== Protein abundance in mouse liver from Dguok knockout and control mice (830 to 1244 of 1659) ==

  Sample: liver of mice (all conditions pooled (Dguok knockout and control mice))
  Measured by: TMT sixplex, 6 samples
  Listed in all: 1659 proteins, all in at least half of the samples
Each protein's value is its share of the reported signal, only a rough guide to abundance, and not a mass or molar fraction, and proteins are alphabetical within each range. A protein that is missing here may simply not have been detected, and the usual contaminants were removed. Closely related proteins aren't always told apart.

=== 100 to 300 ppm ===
Symbol	Name
A1cf	APOBEC1 complementation factor
Aadat	Kynurenine/alpha-aminoadipate aminotransferase, mitochondrial
Abcb11	Bile salt export pump
Abce1	ATP-binding cassette sub-family E member 1
Abhd11	sn-1-specific diacylglycerol lipase ABHD11
Acot3	Acyl-coenzyme A thioesterase 3
Acp1	Low molecular weight phosphotyrosine protein phosphatase
Acsm3	Acyl-coenzyme A synthetase ACSM3, mitochondrial
Acy1	Aminoacylase-1
Adh4	All-trans-retinol dehydrogenase [NAD(+)] ADH4
Adhfe1	Hydroxyacid-oxoacid transhydrogenase, mitochondrial
Ahsa1	Activator of 90 kDa heat shock protein ATPase homolog 1
Akr1b7	Aldo-keto reductase family 1 member B7
Akr1e2	1,5-anhydro-D-fructose reductase
Amt	Aminomethyltransferase, mitochondrial
Aox1	Aldehyde oxidase
Ap2b1	AP-2 complex subunit beta
Apob	Apolipoprotein B-100
Arcn1	Coatomer subunit delta
Arf3	ADP-ribosylation factor 3
Arpc3	Actin-related protein 2/3 complex subunit 3
Arpc5	Actin-related protein 2/3 complex subunit 5
As3mt	Arsenite methyltransferase
Asgr2	Asialoglycoprotein receptor 2
Atp5mk	ATP synthase F(0) complex subunit k, mitochondrial
Bag3	BAG family molecular chaperone regulator 3
Bcap31	B-cell receptor-associated protein 31
Bola1	BolA-like protein 1
Cd36	Platelet glycoprotein 4
Ces1e	Carboxylesterase 1E
Cfh	Complement factor H
Cluh	Clustered mitochondria protein homolog
Cndp2	Cytosolic non-specific dipeptidase
Cnn3	Calponin-3
Col6a3	Protein Col6a3
Cops4	COP9 signalosome complex subunit 4
Coq9	Ubiquinone biosynthesis protein COQ9, mitochondrial
Coro1c	Coronin-1C
Csrp1	Cysteine and glycine-rich protein 1
Ctsh	Pro-cathepsin H
Cyp2c54	Cytochrome P450 2C54
Cyp2d22	Cytochrome P450 CYP2D22
Cyp3a44	Cytochrome P450, CYP3A
Dctn2	Dynactin subunit 2
Ddc	Aromatic-L-amino-acid decarboxylase
Ddx39b	Spliceosome RNA helicase Ddx39b
Des	Desmin
Dnaja2	DnaJ homolog subfamily A member 2
Dync1h1	Cytoplasmic dynein 1 heavy chain 1
Edf1	Endothelial differentiation-related factor 1
Eea1	Early endosome antigen 1
Eef1a2	Elongation factor 1-alpha 2
Ehd3	EH domain-containing protein 3
Eif1ax	Eukaryotic translation initiation factor 1A, X-chromosomal
Eif2s1	Eukaryotic translation initiation factor 2 subunit 1
Eif4b	Eukaryotic translation initiation factor 4B
Epb4.1	Protein Epb4.1
Erap1	Endoplasmic reticulum aminopeptidase 1
Erp44	Endoplasmic reticulum resident protein 44
Ewsr1	RNA-binding protein EWS
Fdxr	NADPH:adrenodoxin oxidoreductase, mitochondrial
Fkbp1a	Peptidyl-prolyl cis-trans isomerase FKBP1A
Flna	Filamin, alpha
Gamt	Guanidinoacetate N-methyltransferase
Gars1	Glycine--tRNA ligase
Gm2a	Ganglioside GM2 activator
Gm6316	Glyceraldehyde-3-phosphate dehydrogenase
Gpd1l	Glycerol-3-phosphate dehydrogenase 1-like protein
Gpd2	Glycerol-3-phosphate dehydrogenase, mitochondrial
Gphn	Gephyrin
Gsn	Gelsolin
Gspt1	Eukaryotic peptide chain release factor GTP-binding subunit ERF3A
H2-K1	H-2 class I histocompatibility antigen, K-B alpha chain
H6pd	GDH/6PGL endoplasmic bifunctional protein
Hao1	2-Hydroxyacid oxidase 1
Hdhd3	Haloacid dehalogenase-like hydrolase domain-containing protein 3
Hnrnpl	Heterogeneous nuclear ribonucleoprotein L
Hprt1	Hypoxanthine-guanine phosphoribosyltransferase
Hsd17b11	Estradiol 17-beta-dehydrogenase 11
Hsd17b2	Estradiol 17-beta-dehydrogenase 2
Hsd3b3	3 beta-hydroxysteroid dehydrogenase/Delta 5-->4-isomerase type 3
Ide	Insulin-degrading enzyme
Idh3a	Isocitrate dehydrogenase [NAD] subunit alpha, mitochondrial
Idh3g	Isocitrate dehydrogenase [NAD] subunit gamma 1, mitochondrial
Iscu	Iron-sulfur cluster assembly enzyme ISCU
Itpa	Inosine triphosphate pyrophosphatase
Keg1	Glycine N-acyltransferase-like protein Keg1
Lactb	Serine beta-lactamase-like protein LACTB, mitochondrial
Lasp1	LIM and SH3 domain protein 1
Lrp1	Prolow-density lipoprotein receptor-related protein 1
Lum	Lumican
Macrod1	ADP-ribose glycohydrolase MACROD1
Mbl2	Mannose-binding protein C
Mcee	Methylmalonyl-CoA epimerase, mitochondrial
Mecr	Enoyl-[acyl-carrier-protein] reductase, mitochondrial
Mlycd	Malonyl-CoA decarboxylase, mitochondrial
Mpc1	Mitochondrial pyruvate carrier 1
Mrpl12	Large ribosomal subunit protein bL12m
Myo1b	Unconventional myosin-Ib
Myo1c	Unconventional myosin-Ic
Ndufa5	NADH dehydrogenase (Ubiquinone) 1 alpha subcomplex, 5, isoform CRA_a
Ndufa6	NADH dehydrogenase [ubiquinone] 1 alpha subcomplex subunit 6
Ndufa8	NADH dehydrogenase [ubiquinone] 1 alpha subcomplex subunit 8
Ndufs2	NADH dehydrogenase [ubiquinone] iron-sulfur protein 2, mitochondrial
Ndufs3	NADH dehydrogenase [ubiquinone] iron-sulfur protein 3, mitochondrial
Nme1	Nucleoside diphosphate kinase A
Nono	Non-POU domain-containing octamer-binding protein
Npepl1	Probable aminopeptidase NPEPL1
Nucb1	Nucleobindin-1
Ociad1	OCIA domain-containing protein 1
Ola1	Obg-like ATPase 1
P01756	Ig heavy chain V region MOPC 104E
Paics	Bifunctional phosphoribosylaminoimidazole carboxylase/phosphoribosylaminoimidazole succinocarboxamide synthetase
Parpbp	PCNA-interacting partner
Pbld2	Phenazine biosynthesis-like domain-containing protein 2
Pcbp2	Poly(rC)-binding protein 2
Pdcd6ip	Programmed cell death 6-interacting protein
Pdhx	Pyruvate dehydrogenase protein X component, mitochondrial
Pdlim1	PDZ and LIM domain protein 1
Pdlim5	PDZ and LIM domain protein 5
Phyh	Phytanoyl-CoA dioxygenase, peroxisomal
Picalm	Phosphatidylinositol-binding clathrin assembly protein
Pigr	Polymeric immunoglobulin receptor
Plg	Plasminogen
Plin2	Perilipin-2
Plpbp	Pyridoxal phosphate homeostasis protein
Pmpca	Mitochondrial-processing peptidase subunit alpha
Pon3	Serum paraoxonase/lactonase 3
Ppid	Peptidyl-prolyl cis-trans isomerase D
Ppt1	Palmitoyl-protein thioesterase 1
Prkar2a	Protein kinase, cAMP dependent regulatory, type II alpha
Psmb2	Proteasome subunit beta type-2
Psmb3	Proteasome subunit beta type-3
Psmb6	Proteasome subunit beta type-6
Psmb7	Proteasome subunit beta type-7
Psmd13	26S proteasome non-ATPase regulatory subunit 13
Psmd3	26S proteasome non-ATPase regulatory subunit 3
Psmd4	26S proteasome non-ATPase regulatory subunit 4
Rab10	Ras-related protein Rab-10
Rab11b	Ras-related protein Rab-11B
Rab14	Ras-related protein Rab-14
Rab2a	Ras-related protein Rab-2A
Rars1	Arginine--tRNA ligase, cytoplasmic
Rdh9	Cis-retinol/androgen dehydrogenase type 3
Reep6	Receptor expression-enhancing protein 6
Rpl13a-ps1	
Rpl18a	Large ribosomal subunit protein eL20
Rpl26	60S ribosomal protein L26
Rpl3	Large ribosomal subunit protein uL3
Rpl30	Large ribosomal subunit protein eL30
Rpl35	Large ribosomal subunit protein uL29
Rps10	Small ribosomal subunit protein eS10
Rps15	Small ribosomal subunit protein uS19
Rps26	Small ribosomal subunit protein eS26
Rtcb	RNA-splicing ligase RtcB homolog
Sars	Serine--tRNA ligase, cytoplasmic
Scpep1	Retinoid-inducible serine carboxypeptidase
Scrn2	Secernin-2
Sec13	Protein SEC13 homolog
Sept7	Septin-7
Septin11	Septin-11
Serpina3k	Serine protease inhibitor A3K
Serpinh1	Serpin H1
Shpk	Sedoheptulokinase
Slc25a12	Electrogenic aspartate/glutamate antiporter SLC25A12, mitochondrial
Slc25a22	Mitochondrial glutamate carrier 1
Snx2	Sorting nexin-2
Srp72	Protein Srp72
Srsf3	Serine/arginine-rich splicing factor 3
Srsf6	Serine/arginine-rich splicing factor 6
Ssb	Lupus La protein homolog
Stard5	StAR-related lipid transfer protein 5
Tagln2	Transgelin-2
Tardbp	TAR DNA-binding protein 43
Tbca	Tubulin-specific chaperone A
Tdo2	Tryptophan 2,3-dioxygenase
Timm9	Mitochondrial import inner membrane translocase subunit Tim9
Tmem205	Transmembrane protein 205
Tomm70	Mitochondrial import receptor subunit TOM70
Tpp1	Tripeptidyl-peptidase 1
Txn2	Thioredoxin
Txndc17	Thioredoxin domain-containing protein 17
U2af2	Splicing factor U2AF 65 kDa subunit
Ufc1	Ubiquitin-fold modifier-conjugating enzyme 1
Ugt1a5	MCG14318, isoform CRA_h
Ugt1a6b	Protein Ugt1a6b
Ugt1a9	UDP-glucuronosyltransferase 1A9
Uso1	General vesicular transport factor p115
Vapa	Vesicle-associated membrane protein-associated protein A
Vps29	Vacuolar protein sorting-associated protein 29
Vps35	Vacuolar protein sorting-associated protein 35
Ywhab	14-3-3 protein beta/alpha
Ywhah	14-3-3 protein eta
Ywhaq	14-3-3 protein theta

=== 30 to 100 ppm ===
Gene	Name
Abcc2	ATP-binding cassette sub-family C member 2
Acot12	Acetyl-coenzyme A thioesterase
Acot2	Acyl-coenzyme A thioesterase 2, mitochondrial
Acot4	Peroxisomal succinyl-coenzyme A thioesterase
Acp6	Lysophosphatidic acid phosphatase type 6
Acss3	Acyl-CoA synthetase short-chain family member 3, mitochondrial
Actg1	Actin, cytoplasmic 2
Aldh1a2	Retinal dehydrogenase 2
Aldh1l2	Mitochondrial 10-formyltetrahydrofolate dehydrogenase
Anp32e	Acidic leucine-rich nuclear phosphoprotein 32 family member E
Anxa1	Annexin A1
Ap1b1	AP-1 complex subunit beta-1
Ap2m1	AP-2 complex subunit mu
Apeh	Acylamino-acid-releasing enzyme
Apex1	DNA-(apurinic or apyrimidinic site) lyase
Apoh	Beta-2-glycoprotein 1
Apoo	MICOS complex subunit Mic26
Apool	MICOS complex subunit Mic27
Arl8b	ADP-ribosylation factor-like protein 8B
Arpc1a	Actin-related protein 2/3 complex subunit 1A
Asgr1	Asialoglycoprotein receptor 1
Atad3a	ATPase family AAA domain-containing protein 3A
Atp11c	Probable phospholipid-transporting ATPase 11C
Atp2a2	Sarcoplasmic/endoplasmic reticulum calcium ATPase 2
Atp6v1a	V-type proton ATPase catalytic subunit A
Azgp1	Zinc-alpha-2-glycoprotein
Blmh	Bleomycin hydrolase
Blvra	Biliverdin reductase A
Ca5a	Carbonic anhydrase 5A, mitochondrial
Cand1	Cullin-associated NEDD8-dissociated protein 1
Carhsp1	Calcium-regulated heat stable protein 1
Cbx1	Chromobox protein homolog 1
Ces3b	Carboxylesterase 3B
Chmp4b	Charged multivesicular body protein 4b
Clint1	Clathrin interactor 1
Clu	Clusterin
Cnbp	CCHC-type zinc finger nucleic acid binding protein
Coa7	Cytochrome c oxidase assembly factor 7
Col14a1	Collagen alpha-1(XIV) chain
Cope	Coatomer subunit epsilon
Coro1b	Coronin-1B
Creg1	Protein CREG1
Crip2	Cysteine-rich protein 2
Crkl	Crk-like protein
Ctage5	Cutaneous T-cell lymphoma-associated antigen 5 homolog
Ctnnd1	Catenin delta-1
Ctsc	Dipeptidyl peptidase 1
Ctsl	Procathepsin L
Cyp4a14	Cytochrome P450 4A14
Dbnl	Drebrin-like protein
Ddb1	DNA damage-binding protein 1
Ddi2	Protein DDI1 homolog 2
Denr	Density-regulated protein
Dera	Deoxyribose-phosphate aldolase
Dhx9	ATP-dependent RNA helicase A
Dnajb11	DnaJ homolog subfamily B member 11
Dnajc11	DnaJ homolog subfamily C member 11
Dnajc3	DnaJ homolog subfamily C member 3
Dpysl2	Dihydropyrimidinase-related protein 2
Dusp3	Dual-specificity protein phosphatase 3
Dync1li1	Cytoplasmic dynein 1 light intermediate chain 1
Eif1	Eukaryotic translation initiation factor 1
Eif3a	Eukaryotic translation initiation factor 3 subunit A
Eif3c	Eukaryotic translation initiation factor 3 subunit C
Eif3d	Eukaryotic translation initiation factor 3 subunit D
Eif3g	Eukaryotic translation initiation factor 3 subunit G
Eif3l	Eukaryotic translation initiation factor 3 subunit L
Eif5b	Eukaryotic translation initiation factor 5B
Eloc	Elongin-C
Eno2	Enolase
Erh	Enhancer of rudimentary homolog
Etf1	Eukaryotic peptide chain release factor subunit 1
Etnppl	Ethanolamine-phosphate phospho-lyase
Fads2	Acyl-CoA 6-desaturase
Farsb	Phenylalanine--tRNA ligase beta subunit
Fth1	Ferritin heavy chain
Ftl1	Ferritin light chain 1
G3bp1	Ras GTPase-activating protein-binding protein 1
Gdi1	Rab GDP dissociation inhibitor alpha
Gfus	GDP-L-fucose synthase
Ggct	Gamma-glutamylcyclotransferase
Gjb1	Gap junction beta-1 protein
Glyctk	Glycerate kinase
Gm10020	Ribosomal protein L15
Gnai2	Guanine nucleotide-binding protein G(i) subunit alpha-2
Gnb2	Guanine nucleotide-binding protein G(I)/G(S)/G(T) subunit beta-2
Gnpnat1	Glucosamine 6-phosphate N-acetyltransferase
Grb2	Growth factor receptor-bound protein 2
Gusb	Beta-glucuronidase
Hars1	Histidine--tRNA ligase, cytoplasmic
Hexb	Beta-hexosaminidase subunit beta
Hpgd	15-hydroxyprostaglandin dehydrogenase [NAD(+)]
Hrg	Histidine-rich glycoprotein
Hsd17b6	17-beta-hydroxysteroid dehydrogenase type 6
Ido2	Indoleamine 2,3-dioxygenase 2
Ighg1	Ig gamma-1 chain C region, membrane-bound form
Igkc	Immunoglobulin kappa constant
Itgb1	Integrin beta-1
Itih4	Inter alpha-trypsin inhibitor, heavy chain 4
Jup	Junction plakoglobin
Kpnb1	Importin subunit beta-1
L2hgdh	L-2-hydroxyglutarate dehydrogenase, mitochondrial
Lamp2	Lysosome-associated membrane glycoprotein 2
Lars1	Leucine--tRNA ligase, cytoplasmic
Lgmn	Legumain
Lima1	LIM domain and actin-binding protein 1
Lmnb1	Lamin-B1
Lmnb2	Lamin-B2
Lrpap1	Alpha-2-macroglobulin receptor-associated protein
Lrrfip1	Leucine-rich repeat flightless-interacting protein 1
Luc7l2	Putative RNA-binding protein Luc7-like 2
Marcks	Myristoylated alanine-rich C-kinase substrate
Mia3	Melanoma inhibitory activity protein 3
Mix23	Protein MIX23
Mlec	Malectin
Mtdh	Protein LYRIC
Mthfs	5-formyltetrahydrofolate cyclo-ligase
Mvk	Mevalonate kinase
Mycbp	c-Myc-binding protein
Mylk	Myosin light chain kinase, smooth muscle
Nars1	Asparagine--tRNA ligase, cytoplasmic
Ndufab1	Acyl carrier protein
Ndufb4	NADH dehydrogenase [ubiquinone] 1 beta subcomplex subunit 4
Nedd8	Ubiquitin-like protein NEDD8
Nln	Neurolysin, mitochondrial
Npm1	Nucleophosmin
Nqo1	NAD(P)H dehydrogenase [quinone] 1
Nudt12	NAD-capped RNA hydrolase NUDT12
Nudt19	Acyl-coenzyme A diphosphatase NUDT19
Nudt7	Peroxisomal coenzyme A diphosphatase NUDT7
Oxsm	3-oxoacyl-[acyl-carrier-protein] synthase, mitochondrial
Pals2	Protein PALS2
Pcnp	PEST proteolytic signal-containing nuclear protein
Pdcd5	Programmed cell death protein 5
Pfdn2	Prefoldin subunit 2
Pitpnb	Phosphatidylinositol transfer protein beta isoform
Pon2	Serum paraoxonase/arylesterase 2
Ppm1a	Protein phosphatase 1A
Ppp1ca	Serine/threonine-protein phosphatase PP1-alpha catalytic subunit
Ppp5c	Serine/threonine-protein phosphatase 5
Prodh2	Hydroxyproline dehydrogenase
Prpf19	Pre-mRNA-processing factor 19
Prps1l3	Ribose-phosphate pyrophosphokinase
Psmb1	Proteasome subunit beta type-1
Psmb4	Proteasome subunit beta type-4
Psmd12	26S proteasome non-ATPase regulatory subunit 12
Psmd14	26S proteasome non-ATPase regulatory subunit 14
Psmd5	26S proteasome non-ATPase regulatory subunit 5
Psmd6	26S proteasome non-ATPase regulatory subunit 6
Pxn	Paxillin
Rab18	Ras-related protein Rab-18
Rab1b	Ras-related protein Rab-1B
Rbm14	RNA-binding protein 14
Rdh11	Retinol dehydrogenase 11
Rmdn1	Regulator of microtubule dynamics protein 1
Rpl22l1	Ribosomal protein eL22-like 1
Rpl36	Large ribosomal subunit protein eL36
Rpl8	Large ribosomal subunit protein uL2
Rps24	Small ribosomal subunit protein eS24
Rtn4ip1	Reticulon-4-interacting protein 1, mitochondrial
RTRAF	RNA transcription, translation and transport factor protein
S100a1	Protein S100-A1
S100a10	Protein S100-A10
Safb	Scaffold attachment factor B1
Samm50	Sorting and assembly machinery component 50 homolog
Sar1a	GTP-binding protein SAR1a
Sbds	Ribosome maturation protein SBDS
Sdhc	Succinate dehydrogenase cytochrome b560 subunit, mitochondrial
Sec24a	Protein transport protein Sec24A
Selenof	Selenoprotein F
Serpinb6a	Protein Serpinb6a
Serpinc1	Antithrombin-III
Set	Protein SET
Sf1	Splicing factor 1
Slc2a2	Solute carrier family 2, facilitated glucose transporter member 2
Slco1b2	Solute carrier organic anion transporter family member 1B2
Snrpb	Small nuclear ribonucleoprotein-associated protein B
Snrpd2	Small nuclear ribonucleoprotein Sm D2
Snrpd3	Small nuclear ribonucleoprotein Sm D3
Sntb1	Beta-1-syntrophin
Snx3	Sorting nexin-3
Sod3	Extracellular superoxide dismutase [Cu-Zn]
Sorbs2	Sorbin and SH3 domain-containing protein 2
Spag9	C-Jun-amino-terminal kinase-interacting protein 4
Spnb3	Protein Sptbn2
Spryd4	SPRY domain-containing protein 4
Srp68	Signal recognition particle subunit SRP68
Srsf2	Serine/arginine-rich splicing factor 2
Srsf7	Serine/arginine-rich splicing factor 7
Ssr4	Signal sequence receptor, delta
Stbd1	Starch-binding domain-containing protein 1
Steap4	Metalloreductase STEAP4
Stoml2	Stomatin-like protein 2, mitochondrial
Stt3a	Dolichyl-diphosphooligosaccharide--protein glycosyltransferase subunit STT3A
Sult3a1	Amine sulfotransferase
Syap1	Synapse-associated protein 1
Tcea1	Transcription elongation factor A protein 1
Tfg	Protein Tfg
Thnsl2	Threonine synthase-like 2
Thrap3	Thyroid hormone receptor-associated protein 3
Thrsp	Thyroid hormone-inducible hepatic protein
Tjp1	Tight junction protein 1
Tmem30a	Cell cycle control protein 50A
Tmod3	Tropomodulin-3
Tpr	Nuclear pore complex-associated intranuclear coiled-coil protein TPR
Tra2b	Transformer-2 protein homolog beta
Trim28	Transcription intermediary factor 1-beta
Ubap2l	Ubiquitin-associated protein 2-like
Uggt1	UDP-glucose:glycoprotein glucosyltransferase 1
Ugt3a2	UDP-glucuronosyltransferase 3A2
Uqcr10	Cytochrome b-c1 complex subunit 9
Uqcrh	Cytochrome b-c1 complex subunit 6, mitochondrial
Urad	2-oxo-4-hydroxy-4-carboxy-5-ureidoimidazoline decarboxylase
Urah	5-hydroxyisourate hydrolase
Utrn	Protein Utrn
Vps25	Vacuolar protein-sorting-associated protein 25
Vtn	Vitronectin
Vwa5a	von Willebrand factor A domain-containing protein 5A
Wdr61	WD repeat-containing protein 61
Zbed5	SCAN domain containing 3
Zmpste24	CAAX prenyl protease 1 homolog